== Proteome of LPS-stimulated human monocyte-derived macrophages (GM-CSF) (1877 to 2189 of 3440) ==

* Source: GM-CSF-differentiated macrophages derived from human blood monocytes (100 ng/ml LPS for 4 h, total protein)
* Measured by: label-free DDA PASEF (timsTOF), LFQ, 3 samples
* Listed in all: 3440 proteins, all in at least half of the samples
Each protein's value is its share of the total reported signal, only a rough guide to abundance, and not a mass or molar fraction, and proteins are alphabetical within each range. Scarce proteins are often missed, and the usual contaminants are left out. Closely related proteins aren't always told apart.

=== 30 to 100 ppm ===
gene	name
ABCB7	Iron-sulfur clusters transporter ABCB7, mitochondrial
ABCD1	ATP-binding cassette sub-family D member 1
ABCF1	ATP-binding cassette sub-family F member 1
ABHD2	Monoacylglycerol lipase ABHD2
ACAD9	Complex I assembly factor ACAD9, mitochondrial
ACADS	Short-chain specific acyl-CoA dehydrogenase, mitochondrial
ACOT13	Acyl-coenzyme A thioesterase 13
ACOT2	Acyl-coenzyme A thioesterase 2, mitochondrial
ACSF2	Medium-chain acyl-CoA ligase ACSF2, mitochondrial
ACTR10	Actin-related protein 10
ADAM9	Disintegrin and metalloproteinase domain-containing protein 9
ADISSP	Adipose-secreted signaling protein
ADPRH	ADP-ribosylhydrolase ARH1
ADPRS	ADP-ribosylhydrolase ARH3
AFG3L2	Mitochondrial inner membrane m-AAA protease component AFG3L2
AK3	GTP:AMP phosphotransferase AK3, mitochondrial
ALCAM	CD166 antigen
ALG5	Dolichyl-phosphate beta-glucosyltransferase
AMPD2	AMP deaminase 2
AMPD3	AMP deaminase 3
AP3B1	AP-3 complex subunit beta-1
ARFGAP2	ADP-ribosylation factor GTPase-activating protein 2
ARHGAP4	Rho GTPase-activating protein 4
ARHGAP45	Rho GTPase-activating protein 45
ARHGEF6	Rho guanine nucleotide exchange factor 6
ARHGEF7	Rho guanine nucleotide exchange factor 7
ARL3	ADP-ribosylation factor-like protein 3
ARMC10	Armadillo repeat-containing protein 10
ARPC5L	Actin-related protein 2/3 complex subunit 5-like protein
ATG4B	Cysteine protease ATG4B
ATP2C1	Calcium-transporting ATPase type 2C member 1
ATP5ME	ATP synthase F(0) complex subunit e, mitochondrial
ATP6AP1	V-type proton ATPase subunit S1
ATP6AP2	Renin receptor
ATXN2L	Ataxin-2-like protein
BABAM1	BRISC and BRCA1-A complex member 1
BCAS2	Pre-mRNA-splicing factor SPF27
BCAT1	Branched-chain-amino-acid aminotransferase, cytosolic
BLMH	Bleomycin hydrolase
BNIP1	Vesicle transport protein SEC20
BRIX1	Ribosome biogenesis protein BRX1 homolog
BROX	BRO1 domain-containing protein BROX
C5AR1	C5a anaphylatoxin chemotactic receptor 1
CAB39	Calcium-binding protein 39
CASP8	Caspase-8
CBS	Cystathionine beta-synthase
CCDC43	Coiled-coil domain-containing protein 43
CCDC93	Coiled-coil domain-containing protein 93
CCL24	C-C motif chemokine 24
CCS	Copper chaperone for superoxide dismutase
CDC5L	Cell division cycle 5-like protein
CHD4	Chromodomain-helicase-DNA-binding protein 4
CISD2	CDGSH iron-sulfur domain-containing protein 2
CKAP5	Cytoskeleton-associated protein 5
CLCN7	H(+)/Cl(-) exchange transporter 7
CLNS1A	Methylosome subunit pICln
CLPB	Mitochondrial disaggregase
COASY	Bifunctional coenzyme A synthase
COMMD2	COMM domain-containing protein 2
COPG2	Coatomer subunit gamma-2
COPS5	COP9 signalosome complex subunit 5
COPS6	COP9 signalosome complex subunit 6
COX7A2	Cytochrome c oxidase subunit 7A2, mitochondrial
CPQ	Carboxypeptidase Q
CPSF6	Cleavage and polyadenylation specificity factor subunit 6
CPVL	Probable serine carboxypeptidase CPVL
CRYL1	Lambda-crystallin homolog
CST3	Cystatin-C
CSTF2/CSTF2T	Cleavage stimulation factor subunit 2
CTNND1	Catenin delta-1
CUL2	Cullin-2
DCTN6	Dynactin subunit 6
DHRS9	Dehydrogenase/reductase SDR family member 9
DIAPH2	Protein diaphanous homolog 2
DIP2B	Disco-interacting protein 2 homolog B
DNPEP	Aspartyl aminopeptidase
DOCK10	Dedicator of cytokinesis protein 10
DOCK2	Dedicator of cytokinesis protein 2
DOK1	Docking protein 1
DPP9	Dipeptidyl peptidase 9
DRG1	Developmentally-regulated GTP-binding protein 1
EIF2B1	Translation initiation factor eIF2B subunit alpha
EIF2B2	Translation initiation factor eIF2B subunit beta
EIF2B3	Translation initiation factor eIF2B subunit gamma
EIF3J	Eukaryotic translation initiation factor 3 subunit J
EIPR1	EARP and GARP complex-interacting protein 1
EML2	Echinoderm microtubule-associated protein-like 2
ENOSF1	Mitochondrial enolase superfamily member 1
ERBIN	Erbin
ERGIC1	Endoplasmic reticulum-Golgi intermediate compartment protein 1
EXOC5	Exocyst complex component 5
FAM3C	Protein FAM3C
FAM50A	Protein FAM50A
FCER2	Low affinity immunoglobulin epsilon Fc receptor
FES	Tyrosine-protein kinase Fes/Fps
FIS1	Mitochondrial fission 1 protein
FNBP1	Formin-binding protein 1
FYCO1	FYVE and coiled-coil domain-containing protein 1
GAK	Cyclin-G-associated kinase
GBP2	Guanylate-binding protein 2
GGA2	ADP-ribosylation factor-binding protein GGA2
GID8	Glucose-induced degradation protein 8 homolog
GIMAP1	GTPase IMAP family member 1
GLG1	Golgi apparatus protein 1
GMPR2	GMP reductase 2
GPCPD1	Glycerophosphocholine phosphodiesterase GPCPD1
GPRIN1	G protein-regulated inducer of neurite outgrowth 1
GPS1	COP9 signalosome complex subunit 1
GSTM3	Glutathione S-transferase Mu 3
GTF2I	General transcription factor II-I
GYG1	Glycogenin-1
H2AC18/H2AC20	Histone H2A type 2-A
HCFC1	Host cell factor 1
HDAC2	Histone deacetylase 2
HIF1AN	Hypoxia-inducible factor 1-alpha inhibitor
HINT3	Adenosine 5'-monophosphoramidase HINT3
HLA-H	Putative HLA class I histocompatibility antigen, alpha chain H
HMOX1	Heme oxygenase 1
HOOK3	Protein Hook homolog 3
HS1BP3	HCLS1-binding protein 3
IAH1	Isoamyl acetate-hydrolyzing esterase 1 homolog
IFT27	Intraflagellar transport protein 27 homolog
IGBP1	Immunoglobulin-binding protein 1
IMPDH1	Inosine-5'-monophosphate dehydrogenase 1
IRF5	Interferon regulatory factor 5
ITPR2	Inositol 1,4,5-trisphosphate-gated calcium channel ITPR2
ITSN2	Intersectin-2
IVNS1ABP	Influenza virus NS1A-binding protein
KIF2A	Kinesin-like protein KIF2A
KMO	Kynurenine 3-monooxygenase
LAMTOR4	Ragulator complex protein LAMTOR4
LNPK	Endoplasmic reticulum junction formation protein lunapark
LSM12	Protein LSM12
LSM4	U6 snRNA-associated Sm-like protein LSm4
LZIC	Protein LZIC
MANBA	Beta-mannosidase
MAP1LC3B/MAP1LC3B2	Microtubule-associated protein 1 light chain 3 beta
MAP7D1	MAP7 domain-containing protein 1
MAPK3	Mitogen-activated protein kinase 3
MAPRE2	Microtubule-associated protein RP/EB family member 2
MDP1	Magnesium-dependent phosphatase 1
MGAT1	Alpha-1,3-mannosyl-glycoprotein 2-beta-N-acetylglucosaminyltransferase
MGMT	Methylated-DNA--protein-cysteine methyltransferase
MMAB	Corrinoid adenosyltransferase MMAB
MMGT1	ER membrane protein complex subunit 5
MPST	3-mercaptopyruvate sulfurtransferase
MRPL1	Large ribosomal subunit protein uL1m
MRPL4	Large ribosomal subunit protein uL4m
MRPS16	Small ribosomal subunit protein bS16m
MRRF	Ribosome-recycling factor, mitochondrial
MYCBP	c-Myc-binding protein
MYL1/MYL3	Myosin light chain 1/3, skeletal muscle isoform
MYO18A	Unconventional myosin-XVIIIa
NAGPA	N-acetylglucosamine-1-phosphodiester alpha-N-acetylglucosaminidase
NAPG	Gamma-soluble NSF attachment protein
NASP	Nuclear autoantigenic sperm protein
NBEAL2	Neurobeachin-like protein 2
NCSTN	Nicastrin
NDRG2	Protein NDRG2
NDUFA6	NADH dehydrogenase [ubiquinone] 1 alpha subcomplex subunit 6
NDUFA9	NADH dehydrogenase [ubiquinone] 1 alpha subcomplex subunit 9, mitochondrial
NDUFB5	NADH dehydrogenase [ubiquinone] 1 beta subcomplex subunit 5, mitochondrial
NDUFS2	NADH dehydrogenase [ubiquinone] iron-sulfur protein 2, mitochondrial
NDUFS3	NADH dehydrogenase [ubiquinone] iron-sulfur protein 3, mitochondrial
NDUFS7	NADH dehydrogenase [ubiquinone] iron-sulfur protein 7, mitochondrial
NDUFV1	NADH dehydrogenase [ubiquinone] flavoprotein 1, mitochondrial
NES	Nestin
NHP2	H/ACA ribonucleoprotein complex subunit 2
NIF3L1	NIF3-like protein 1
NIPSNAP1	Protein NipSnap homolog 1
NLN	Neurolysin, mitochondrial
NQO1	NAD(P)H dehydrogenase [quinone] 1
NUDCD2	NudC domain-containing protein 2
NUDT1	Oxidized purine nucleoside triphosphate hydrolase
NUDT16	U8 snoRNA-decapping enzyme
NUDT2	Bis(5'-nucleosyl)-tetraphosphatase [asymmetrical]
NUDT9	ADP-ribose pyrophosphatase, mitochondrial
NUMB	Protein numb homolog
OGA	Protein O-GlcNAcase
OPLAH	5-oxoprolinase
OSBP	Oxysterol-binding protein 1
OSGEP	tRNA N6-adenosine threonylcarbamoyltransferase
OVCA2	Esterase OVCA2
OXSR1	Serine/threonine-protein kinase OSR1
PAFAH1B3	Platelet-activating factor acetylhydrolase IB subunit alpha1
PARVB	Beta-parvin
PCBD2	Pterin-4-alpha-carbinolamine dehydratase 2
PDCD10	Programmed cell death protein 10
PDE4DIP	Myomegalin
PDHX	Pyruvate dehydrogenase protein X component, mitochondrial
PDLIM2	PDZ and LIM domain protein 2
PDS5A	Sister chromatid cohesion protein PDS5 homolog A
PECAM1	Platelet endothelial cell adhesion molecule
PFAS	Phosphoribosylformylglycinamidine synthase
PGPEP1	Pyroglutamyl-peptidase 1
PGRMC1	Membrane-associated progesterone receptor component 1
PGRMC2	Membrane-associated progesterone receptor component 2
PHF5A	PHD finger-like domain-containing protein 5A
PLA2G7	Platelet-activating factor acetylhydrolase
PLBD2	Putative phospholipase B-like 2
PMPCA	Mitochondrial-processing peptidase subunit alpha
PNKP	Bifunctional polynucleotide phosphatase/kinase
POLR2B	DNA-directed RNA polymerase II subunit RPB2
POLR2H	DNA-directed RNA polymerases I, II, and III subunit RPABC3
PPCS	Phosphopantothenate--cysteine ligase
PPIP5K2	Inositol hexakisphosphate and diphosphoinositol-pentakisphosphate kinase 2
PPM1A	Protein phosphatase 1A
PPM1G	Protein phosphatase 1G
PPP2R5C	Serine/threonine-protein phosphatase 2A 56 kDa regulatory subunit gamma isoform
PPP6C	Serine/threonine-protein phosphatase 6 catalytic subunit
PRKCA	Protein kinase C alpha type
PRKRA	Interferon-inducible double-stranded RNA-dependent protein kinase activator A
PRPF31	U4/U6 small nuclear ribonucleoprotein Prp31
PRPSAP1	Phosphoribosyl pyrophosphate synthase-associated protein 1
PRPSAP2	Phosphoribosyl pyrophosphate synthase-associated protein 2
PRXL2B	Prostamide/prostaglandin F synthase
PSMF1	Proteasome inhibitor PI31 subunit
PTER	N-acetyltaurine hydrolase
PTGR2	Prostaglandin reductase 2
PUDP	Pseudouridine-5'-phosphatase
PXN	Paxillin
QKI	KH domain-containing RNA-binding protein QKI
QRSL1	Glutamyl-tRNA(Gln) amidotransferase subunit A, mitochondrial
RAB2B	Ras-related protein Rab-2B
RAB32	Ras-related protein Rab-32
RAB5B	Ras-related protein Rab-5B
RAE1	mRNA export factor RAE1
RANBP2	E3 SUMO-protein ligase RanBP2
RBBP7	Histone-binding protein RBBP7
RBM39	RNA-binding protein 39
REL	Proto-oncogene c-Rel
RETREG3	Reticulophagy regulator 3
RFTN1	Raftlin
RGCC	Regulator of cell cycle RGCC
RGS10	Regulator of G-protein signaling 10
RHOT1	Mitochondrial Rho GTPase 1
RIMOC1	RAB7A-interacting MON1-CCZ1 complex subunit 1
RMDN1	Regulator of microtubule dynamics protein 1
RMDN3	Regulator of microtubule dynamics protein 3
RNASE6	Ribonuclease K6
RRAS	Ras-related protein R-Ras
RSL1D1	Ribosomal L1 domain-containing protein 1
SAFB	Scaffold attachment factor B1
SEC16A	Protein transport protein Sec16A
SELENOH	Selenoprotein H
SERPINB10	Serpin B10
SERPINB9	Serpin B9
SGSH	N-sulphoglucosamine sulphohydrolase
SHPK	Sedoheptulokinase
SIPA1	Signal-induced proliferation-associated protein 1
SLC26A11	Sodium-independent sulfate anion transporter
SLC27A4	Long-chain fatty acid transport protein 4
SLC2A3/SLC2A14	Solute carrier family 2, facilitated glucose transporter member 3
SLC39A11	Zinc transporter ZIP11
SMARCC2	SWI/SNF complex subunit SMARCC2
SMC1A	Structural maintenance of chromosomes protein 1A
SNAP29	Synaptosomal-associated protein 29
SNCA	Alpha-synuclein
SNRNP40	U5 small nuclear ribonucleoprotein 40 kDa protein
SNTB1	Beta-1-syntrophin
SNW1	SNW domain-containing protein 1
SNX18	Sorting nexin-18
SNX8	Sorting nexin-8
SORBS3	Vinexin
SPI1	Transcription factor PU.1
SPTLC2	Serine palmitoyltransferase 2
SQLE	Squalene monooxygenase
SRP19	Signal recognition particle 19 kDa protein
SRPRB	Signal recognition particle receptor subunit beta
SRSF4	Serine/arginine-rich splicing factor 4
SRSF9	Serine/arginine-rich splicing factor 9
STAT5A	Signal transducer and activator of transcription 5A
STMN1	Stathmin
STT3B	Dolichyl-diphosphooligosaccharide--protein glycosyltransferase subunit STT3B
STXBP3	Syntaxin-binding protein 3
SUCLA2	Succinate--CoA ligase [ADP-forming] subunit beta, mitochondrial
SULT1A4/SULT1A3	Sulfotransferase 1A4
SURF1	Surfeit locus protein 1
SVIL	Supervillin
TAF15	TATA-binding protein-associated factor 2N
TBC1D9B	TBC1 domain family member 9B
TCEA1	Transcription elongation factor A protein 1
TEX264	Testis-expressed protein 264
TGFBI	Transforming growth factor-beta-induced protein ig-h3
TIMM44	Mitochondrial import inner membrane translocase subunit TIM44
TMED4	Transmembrane emp24 domain-containing protein 4
TMEM33	Transmembrane protein 33
TNPO3	Transportin-3
TOR1B	Torsin-1B
TRABD	TraB domain-containing protein
TRAPPC3	Trafficking protein particle complex subunit 3
TRIP10	Cdc42-interacting protein 4
TSC22D4	TSC22 domain family protein 4
TST	Thiosulfate sulfurtransferase
UBA3	NEDD8-activating enzyme E1 catalytic subunit
UBA5	Ubiquitin-like modifier-activating enzyme 5
UBL4A	Ubiquitin-like protein 4A
UBXN6	UBX domain-containing protein 6
UMPS	Uridine 5'-monophosphate synthase
UNC13D	Protein unc-13 homolog D
USP9X	Ubiquitin carboxyl-terminal hydrolase 9X
VBP1	Prefoldin subunit 3
VPS11	Vacuolar protein sorting-associated protein 11 homolog
VPS26C	Vacuolar protein sorting-associated protein 26C
VPS4A	Vacuolar protein sorting-associated protein 4A
VTI1A	Vesicle transport through interaction with t-SNAREs homolog 1A
WASHC3	WASH complex subunit 3
WASHC5	WASH complex subunit 5
WDR37	WD repeat-containing protein 37
WDR82	WD repeat-containing protein 82
XRCC4	DNA repair protein XRCC4
YTHDF2	YTH domain-containing family protein 2
ZC3H14	Zinc finger CCCH domain-containing protein 14